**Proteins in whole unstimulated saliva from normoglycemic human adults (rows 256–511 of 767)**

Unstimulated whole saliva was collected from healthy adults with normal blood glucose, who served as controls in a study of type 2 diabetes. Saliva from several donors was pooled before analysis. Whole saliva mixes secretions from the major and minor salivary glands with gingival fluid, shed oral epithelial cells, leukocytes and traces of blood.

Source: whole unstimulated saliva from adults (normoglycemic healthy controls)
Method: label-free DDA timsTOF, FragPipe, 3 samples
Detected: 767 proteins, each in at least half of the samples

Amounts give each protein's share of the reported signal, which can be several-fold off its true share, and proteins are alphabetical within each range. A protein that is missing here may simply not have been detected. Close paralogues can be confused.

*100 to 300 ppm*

| gene | accession | protein |
| --- | --- | --- |
| ACTR2 | P61160 | Actin-related protein 2 |
| AFM | P43652 | Afamin |
| AHNAK | Q09666 | Neuroblast differentiation-associated protein AHNAK |
| ARF3 | P61204 | ADP-ribosylation factor 3 |
| ARPC1B | O15143 | Actin-related protein 2/3 complex subunit 1B |
| ARPC2 | O15144 | Actin-related protein 2/3 complex subunit 2 |
| ARPC5 | O15511 | Actin-related protein 2/3 complex subunit 5 |
| BIN2 | Q9UBW5 | Bridging integrator 2 |
| BTD | P43251 | Biotinidase |
| C4BPA | P04003 | C4b-binding protein alpha chain |
| CA2 | P00918 | Carbonic anhydrase 2 |
| CD59 | P13987 | CD59 glycoprotein |
| CDH1 | P12830 | Cadherin-1 |
| CEACAM8 | P31997 | Cell adhesion molecule CEACAM8 |
| CFI | P05156 | Complement factor I |
| CHIT1 | Q13231 | Chitotriosidase-1 |
| CLEC3B | P05452 | Tetranectin |
| CLIC1 | O00299 | Chloride intracellular channel protein 1 |
| COTL1 | Q14019 | Coactosin-like protein |
| CPNE3 | O75131 | Copine-3 |
| CPPED1 | Q9BRF8 | Serine/threonine-protein phosphatase CPPED1 |
| CSTA | P01040 | Cystatin-A |
| CTSC | P53634 | Dipeptidyl peptidase 1 |
| CTSZ | Q9UBR2 | Cathepsin Z |
| DPP3 | Q9NY33 | Dipeptidyl peptidase 3 |
| DPP4 | P27487 | Dipeptidyl peptidase 4 |
| ECM1 | Q16610 | Extracellular matrix protein 1 |
| ENDOU | P21128 | Uridylate-specific endoribonuclease |
| ERO1A | Q96HE7 | ERO1-like protein alpha |
| F2 | P00734 | Prothrombin |
| FERMT3 | Q86UX7 | Fermitin family homolog 3 |
| FKBP1A | P62942 | Peptidyl-prolyl cis-trans isomerase FKBP1A |
| FOLR1 | P15328 | Folate receptor alpha |
| GAA | P10253 | Lysosomal alpha-glucosidase |
| GCA | P28676 | Grancalcin |
| GOLM1 | Q8NBJ4 | Golgi membrane protein 1 |
| GOT1 | P17174 | Aspartate aminotransferase, cytoplasmic |
| GSS | P48637 | Glutathione synthetase |
| GSTO1 | P78417 | Glutathione S-transferase omega-1 |
| GYG1 | P46976 | Glycogenin-1 |
| H2BC17 | P23527 | Histone H2B type 1-O |
| HEBP2 | Q9Y5Z4 | Heme-binding protein 2 |
| HEXB | P07686 | Beta-hexosaminidase subunit beta |
| HSPA4 | P34932 | Heat shock 70 kDa protein 4 |
| IGHV3-15 | A0A0B4J1V0 | Immunoglobulin heavy variable 3-15 |
| IGHV3-49 | A0A0A0MS15 | Immunoglobulin heavy variable 3-49 |
| IGHV4-28 | A0A0C4DH34 | Immunoglobulin heavy variable 4-28 |
| IGHV6-1 | A0A0B4J1U7 | Immunoglobulin heavy variable 6-1 |
| IGKV1-27 | A0A075B6S5 | Immunoglobulin kappa variable 1-27 |
| IGKV1-39 | P01597 | Immunoglobulin kappa variable 1-39 |
| IGKV1D-33 | P01593 | Immunoglobulin kappa variable 1D-33 |
| IGKV3D-15 | A0A087WSY6 | Immunoglobulin kappa variable 3D-15 |
| IGLV2-18 | A0A075B6J9 | Immunoglobulin lambda variable 2-18 |
| IGLV8-61 | A0A075B6I0 | Immunoglobulin lambda variable 8-61 |
| ITGAM | P11215 | Integrin alpha-M |
| ITIH1 | P19827 | Inter-alpha-trypsin inhibitor heavy chain H1 |
| IVL | P07476 | Involucrin |
| KLK11 | Q9UBX7 | Kallikrein-11 |
| KRT19 | P08727 | Keratin, type I cytoskeletal 19 |
| KRT78 | Q8N1N4 | Keratin, type II cytoskeletal 78 |
| LDHB | P07195 | L-lactate dehydrogenase B chain |
| LGALS7 | P47929 | Galectin-7 |
| LMNB1 | P20700 | Lamin-B1 |
| LRG1 | P02750 | Leucine-rich alpha-2-glycoprotein |
| MDH1 | P40925 | Malate dehydrogenase, cytoplasmic |
| MGAM | O43451 | Maltase-glucoamylase |
| MYL12B | O14950 | Myosin regulatory light chain 12B |
| NAMPT | P43490 | Nicotinamide phosphoribosyltransferase |
| NCF4 | Q15080 | Neutrophil cytosol factor 4 |
| NPC2 | P61916 | NPC intracellular cholesterol transporter 2 |
| PAM | P19021 | Peptidyl-glycine alpha-amidating monooxygenase |
| PARK7 | Q99497 | Parkinson disease protein 7 |
| PDCD6IP | Q8WUM4 | Programmed cell death 6-interacting protein |
| PDIA3 | P30101 | Protein disulfide-isomerase A3 |
| PLS3 | P13797 | Plastin-3 |
| PON1 | P27169 | Serum paraoxonase/arylesterase 1 |
| PRDX5 | P30044 | Peroxiredoxin-5, mitochondrial |
| PSAP | P07602 | Prosaposin |
| PTGR1 | Q14914 | Prostaglandin reductase 1 |
| QSOX1 | O00391 | Sulfhydryl oxidase 1 |
| RAB1B | Q9H0U4 | Ras-related protein Rab-1B |
| RAB7A | P51149 | Ras-related protein Rab-7a |
| RAC2 | P15153 | Ras-related C3 botulinum toxin substrate 2 |
| RHOA | P61586 | Transforming protein RhoA |
| RNASE2 | P10153 | Non-secretory ribonuclease |
| RNASE3 | P12724 | Eosinophil cationic protein |
| RNH1 | P13489 | Ribonuclease inhibitor |
| S100A6 | P06703 | Protein S100-A6 |
| S100A7 | P31151 | Protein S100-A7 |
| SERPINB10 | P48595 | Serpin B10 |
| SERPINB13 | Q9UIV8 | Serpin B13 |
| SERPINB5 | P36952 | Serpin B5 |
| SERPIND1 | P05546 | Heparin cofactor 2 |
| SH3BGRL | O75368 | Adapter SH3BGRL |
| SKP1 | P63208 | S-phase kinase-associated protein 1 |
| SPARCL1 | Q14515 | SPARC-like protein 1 |
| SPINK5 | Q9NQ38 | Serine protease inhibitor Kazal-type 5 |
| STOM | P27105 | Stomatin |
| TAGLN2 | P37802 | Transgelin-2 |
| TLN1 | Q9Y490 | Talin-1 |
| TMPRSS11D | O60235 | Transmembrane protease serine 11D |
| TUBA4A | P68366 | Tubulin alpha-4A chain |
| TXNDC17 | Q9BRA2 | Thioredoxin domain-containing protein 17 |
| UBA1 | P22314 | Ubiquitin-like modifier-activating enzyme 1 |
| UGP2 | Q16851 | UTP--glucose-1-phosphate uridylyltransferase |
| VAT1 | Q99536 | Synaptic vesicle membrane protein VAT-1 homolog |
| VCP | P55072 | Transitional endoplasmic reticulum ATPase |

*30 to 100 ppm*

| gene | accession | protein name |
| --- | --- | --- |
| ADSS2 | P30520 | Adenylosuccinate synthetase isozyme 2 |
| AGT | P01019 | Angiotensinogen |
| AHCY | P23526 | Adenosylhomocysteinase |
| AKR1B10 | O60218 | Aldo-keto reductase family 1 member B10 |
| ALDH9A1 | P49189 | 4-trimethylaminobutyraldehyde dehydrogenase |
| ANPEP | P15144 | Aminopeptidase N |
| ANXA6 | P08133 | Annexin A6 |
| APMAP | Q9HDC9 | Adipocyte plasma membrane-associated protein |
| APOD | P05090 | Apolipoprotein D |
| ARG1 | P05089 | Arginase-1 |
| ARPC3 | O15145 | Actin-related protein 2/3 complex subunit 3 |
| ARPC4 | P59998 | Actin-related protein 2/3 complex subunit 4 |
| ATIC | P31939 | Bifunctional purine biosynthesis protein ATIC |
| ATP5F1A | P25705 | ATP synthase F(1) complex subunit alpha, mitochondrial |
| ATP5F1B | P06576 | ATP synthase F(1) complex subunit beta, mitochondrial |
| ATP6V1A | P38606 | V-type proton ATPase catalytic subunit A |
| ATRN | O75882 | Attractin |
| BPIFA1 | Q9NP55 | BPI fold-containing family A member 1 |
| BST1 | Q10588 | ADP-ribosyl cyclase/cyclic ADP-ribose hydrolase 2 |
| C1R | P00736 | Complement C1r subcomponent |
| C2 | P06681 | Complement C2 |
| C5 | P01031 | Complement C5 |
| CALU | O43852 | Calumenin |
| CAPN1 | P07384 | Calpain-1 catalytic subunit |
| CAST | P20810 | Calpastatin |
| CD14 | P08571 | Monocyte differentiation antigen CD14 |
| CD177 | Q8N6Q3 | CD177 antigen |
| CD63 | P08962 | CD63 antigen |
| CDC42 | P60953 | Cell division control protein 42 homolog |
| CEACAM1 | P13688 | Cell adhesion molecule CEACAM1 |
| CES2 | O00748 | Cocaine esterase |
| CHI3L2 | Q15782 | Chitinase-3-like protein 2 |
| CLC | Q05315 | Galectin-10 |
| CLTC | Q00610 | Clathrin heavy chain 1 |
| CPE | P16870 | Carboxypeptidase E |
| CTSB | P07858 | Cathepsin B |
| CTSS | P25774 | Cathepsin S |
| CYBB | P04839 | NADPH oxidase 2 |
| DBI | P07108 | Acyl-CoA-binding protein |
| DDT | P30046 | D-dopachrome decarboxylase |
| DSTN | P60981 | Destrin |
| EEF2 | P13639 | Elongation factor 2 |
| EFHD2 | Q96C19 | EF-hand domain-containing protein D2 |
| ERP29 | P30040 | Endoplasmic reticulum resident protein 29 |
| EZR | P15311 | Ezrin |
| FAM3D | Q96BQ1 | Protein FAM3D |
| FCGR3B | O75015 | Low affinity immunoglobulin gamma Fc region receptor III-B |
| FCN1 | O00602 | Ficolin-1 |
| GANAB | Q14697 | Neutral alpha-glucosidase AB |
| GBP6 | Q6ZN66 | Guanylate-binding protein 6 |
| GDI1 | P31150 | Rab GDP dissociation inhibitor alpha |
| GLUL | P15104 | Glutamine synthetase |
| GNAI2 | P04899 | Guanine nucleotide-binding protein G(i) subunit alpha-2 |
| GNB1 | P62873 | Guanine nucleotide-binding protein G(I)/G(S)/G(T) subunit beta-1 |
| GRB2 | P62993 | Growth factor receptor-bound protein 2 |
| GSR | P00390 | Glutathione reductase, mitochondrial |
| GYS1 | P13807 | Glycogen [starch] synthase, muscle |
| H3C1 | P68431 | Histone H3.1 |
| HDGF | P51858 | Hepatoma-derived growth factor |
| HK3 | P52790 | Hexokinase-3 |
| HMGB2 | P26583 | High mobility group protein B2 |
| HNRNPA2B1 | P22626 | Heterogeneous nuclear ribonucleoproteins A2/B1 |
| HNRNPD | Q14103 | Heterogeneous nuclear ribonucleoprotein D0 |
| HPR | P00739 | Haptoglobin-related protein |
| HPRT1 | P00492 | Hypoxanthine-guanine phosphoribosyltransferase |
| HRG | P04196 | Histidine-rich glycoprotein |
| HSP90AB1 | P08238 | Heat shock protein HSP 90-beta |
| HSP90B1 | P14625 | Endoplasmin |
| IDH1 | O75874 | Isocitrate dehydrogenase [NADP] cytoplasmic |
| IGHV1-46 | P01743 | Immunoglobulin heavy variable 1-46 |
| IGHV2-70D | A0A0C4DH43 | Immunoglobulin heavy variable 2-70D |
| IGHV3-35 | A0A0C4DH35 | Probable non-functional immunoglobulin heavy variable 3-35 |
| IGHV3-43 | A0A0B4J1X8 | Immunoglobulin heavy variable 3-43 |
| IGHV5-10-1 | A0A0J9YXX1 | Immunoglobulin heavy variable 5-10-1 |
| IGKV1-16 | P04430 | Immunoglobulin kappa variable 1-16 |
| IGKV1-8 | A0A0C4DH67 | Immunoglobulin kappa variable 1-8 |
| IGKV2-30 | P06310 | Immunoglobulin kappa variable 2-30 |
| IGKV2D-29 | A0A075B6S2 | Immunoglobulin kappa variable 2D-29 |
| IGLC7 | A0M8Q6 | Immunoglobulin lambda constant 7 |
| IGLV3-21 | P80748 | Immunoglobulin lambda variable 3-21 |
| IGLV3-25 | P01717 | Immunoglobulin lambda variable 3-25 |
| IGLV6-57 | P01721 | Immunoglobulin lambda variable 6-57 |
| IL36A | Q9UHA7 | Interleukin-36 alpha |
| JUP | P14923 | Junction plakoglobin |
| KLK10 | O43240 | Kallikrein-10 |
| KLK13 | Q9UKR3 | Kallikrein-13 |
| KLK6 | Q92876 | Kallikrein-6 |
| KLKB1 | P03952 | Plasma kallikrein |
| KRT17 | Q04695 | Keratin, type I cytoskeletal 17 |
| LGALS3 | P17931 | Galectin-3 |
| MACROH2A1 | O75367 | Core histone macro-H2A.1 |
| MGP | P08493 | Matrix Gla protein |
| MIF | P14174 | Macrophage migration inhibitory factor |
| NCF2 | P19878 | Neutrophil cytosol factor 2 |
| NPEPPS | P55786 | Puromycin-sensitive aminopeptidase |
| NQO2 | P16083 | Ribosyldihydronicotinamide dehydrogenase [quinone] |
| NUCB1 | Q02818 | Nucleobindin-1 |
| NUTF2 | P61970 | Nuclear transport factor 2 |
| PADI4 | Q9UM07 | Protein-arginine deiminase type-4 |
| PBDC1 | Q9BVG4 | Protein PBDC1 |
| PDXK | O00764 | Pyridoxal kinase |
| PEPD | P12955 | Xaa-Pro dipeptidase |
| PGM1 | P36871 | Phosphoglucomutase-1 |
| PGM2 | Q96G03 | Phosphopentomutase |
| PKP1 | Q13835 | Plakophilin-1 |
| PLBD1 | Q6P4A8 | Phospholipase B-like 1 |
| PPL | O60437 | Periplakin |
| PPP1CA | P62136 | Serine/threonine-protein phosphatase PP1-alpha catalytic subunit |
| PRCP | P42785 | Lysosomal Pro-X carboxypeptidase |
| PRDX4 | Q13162 | Peroxiredoxin-4 |
| PRKCSH | P14314 | Glucosidase 2 subunit beta |
| PRSS8 | Q16651 | Prostasin |
| PSMA4 | P25789 | Proteasome subunit alpha type-4 |
| PSMA5 | P28066 | Proteasome subunit alpha type-5 |
| PSMA6 | P60900 | Proteasome subunit alpha type-6 |
| PSMA7 | O14818 | Proteasome subunit alpha type-7 |
| PSMB1 | P20618 | Proteasome subunit beta type-1 |
| PSMB4 | P28070 | Proteasome subunit beta type-4 |
| PYGB | P11216 | Glycogen phosphorylase, brain form |
| RAB11B | Q15907 | Ras-related protein Rab-11B |
| RAB2A | P61019 | Ras-related protein Rab-2A |
| RAB5C | P51148 | Ras-related protein Rab-5C |
| RACK1 | P63244 | Small ribosomal subunit protein RACK1 |
| RAN | P62826 | GTP-binding nuclear protein Ran |
| RBMX | P38159 | RNA-binding motif protein, X chromosome |
| RNASE4 | P34096 | Ribonuclease 4 |
| RNASET2 | O00584 | Ribonuclease T2 |
| RNPEP | Q9H4A4 | Aminopeptidase B |
| S100A12 | P80511 | Protein S100-A12 |
| S100A2 | P29034 | Protein S100-A2 |
| S100A4 | P26447 | Protein S100-A4 |
| SDCBP | O00560 | Syntenin-1 |
| SELENBP1 | Q13228 | Methanethiol oxidase |
| SELL | P14151 | L-selectin |
| SERPINA6 | P08185 | Corticosteroid-binding globulin |
| SERPINB4 | P48594 | Serpin B4 |
| SERPINB6 | P35237 | Serpin B6 |
| SERPINF2 | P08697 | Alpha-2-antiplasmin |
| SOD2 | P04179 | Superoxide dismutase [Mn], mitochondrial |
| SPRR1B | P22528 | Cornifin-B |
| SPRR2A | P35326 | Small proline-rich protein 2A |
| SPTAN1 | Q13813 | Spectrin alpha chain, non-erythrocytic 1 |
| STIP1 | P31948 | Stress-induced-phosphoprotein 1 |
| TGM1 | P22735 | Protein-glutamine gamma-glutamyltransferase K |
| TMPRSS11B | Q86T26 | Transmembrane protease serine 11B |
| TUBB | P07437 | Tubulin beta chain |
| UBE2N | P61088 | Ubiquitin-conjugating enzyme E2 N |
| VASP | P50552 | Vasodilator-stimulated phosphoprotein |
| YWHAG | P61981 | 14-3-3 protein gamma |